== DNAJC3 (Uncharacterized protein) in Canis lupus ==

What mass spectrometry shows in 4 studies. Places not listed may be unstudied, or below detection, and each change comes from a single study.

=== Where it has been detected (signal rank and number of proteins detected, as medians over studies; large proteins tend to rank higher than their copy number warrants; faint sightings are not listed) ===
endothelial colony-forming cells: no. 3000 of 7200 (1 study)

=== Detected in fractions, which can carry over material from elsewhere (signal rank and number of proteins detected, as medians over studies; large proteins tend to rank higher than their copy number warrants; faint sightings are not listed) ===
MDCK cells, extracellular vesicles: no. 96 of 780 (1 study)
ileum, mucus: no. 920 of 3100 (1 study)

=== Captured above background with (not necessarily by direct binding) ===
anti-GFP pull-downs from MDCK-C7 cells expressing tagged human claudins or GFP; claudin 11 pull-down vs GFP alone: 2.2× (n=4)
anti-GFP pull-downs from MDCK-C7 cells expressing tagged human claudins or GFP; claudin 14 pull-down vs GFP alone: 31× (n=4)
anti-GFP pull-downs from MDCK-C7 cells expressing tagged human claudins or GFP; claudin 5 pull-down vs GFP alone: 13× (n=4)
anti-GFP pull-downs from MDCK-C7 cells expressing tagged human claudins or GFP; claudin 9 pull-down vs GFP alone: 2.6× (n=4)